# A0A5F4CBH6, Ig-like domain-containing protein, Canis lupus

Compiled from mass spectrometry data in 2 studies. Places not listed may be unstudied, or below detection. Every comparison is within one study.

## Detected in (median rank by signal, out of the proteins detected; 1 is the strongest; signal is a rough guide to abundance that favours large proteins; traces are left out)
  cerebrospinal fluid | #150 of 1000 (1 study)

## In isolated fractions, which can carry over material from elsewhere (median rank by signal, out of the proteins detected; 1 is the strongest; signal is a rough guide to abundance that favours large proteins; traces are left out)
  cerebrospinal fluid, depleted of abundant proteins | #38 of 1100 (1 study)
  blood serum, depleted of abundant proteins | #27 of 370 (1 study)
  cerebrospinal fluid, SEC fraction 5 | #77 of 1200 (1 study)
  cerebrospinal fluid, SEC fraction 4 | #120 of 1100 (1 study)
  cerebrospinal fluid, extracellular vesicles | #170 of 1300 (1 study)

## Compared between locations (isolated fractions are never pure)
  SEC fraction 3 vs SEC fraction 5, in pooled cerebrospinal fluid from dogs: 7.7-fold lower (n=3)